## FTN_1118 (Lipoprotein) in Francisella tularensis

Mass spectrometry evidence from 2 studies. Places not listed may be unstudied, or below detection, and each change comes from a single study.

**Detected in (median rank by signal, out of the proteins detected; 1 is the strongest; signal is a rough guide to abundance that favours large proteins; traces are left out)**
* cultured cells [no. 710 of 1300 (1 study)]

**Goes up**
* lpxD1 null mutant vs wild type, both at 21 °C [membrane-enriched fraction of Francisella tularensis subsp. novicida U112 cultures]: 3.2x (n=3)
* lpxD1 null mutant vs wild type, both at 25 °C [membrane-enriched fraction of Francisella tularensis subsp. novicida U112 cultures]: 2.5x (n=3)